Chlamydomonas reinhardtii HMG box domain-containing protein (CHLRE_16g672300v5)

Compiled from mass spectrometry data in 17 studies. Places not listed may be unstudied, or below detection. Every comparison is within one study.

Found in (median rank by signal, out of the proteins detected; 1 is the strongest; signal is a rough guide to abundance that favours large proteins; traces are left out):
cultured cells: no. 770 of 2700 (15 studies, middle half 700 to 960)

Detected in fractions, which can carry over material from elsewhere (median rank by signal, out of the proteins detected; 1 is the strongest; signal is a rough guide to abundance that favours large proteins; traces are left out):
cultured cells, nucleus: no. 27 of 460 (1 study)

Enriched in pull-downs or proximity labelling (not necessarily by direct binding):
HA-tagged uS3 pull-down (chloramphenicol) vs wild-type untagged control pull-down — anti-HA pull-downs from Chlamydomonas reinhardtii cells — 13-fold (n=3)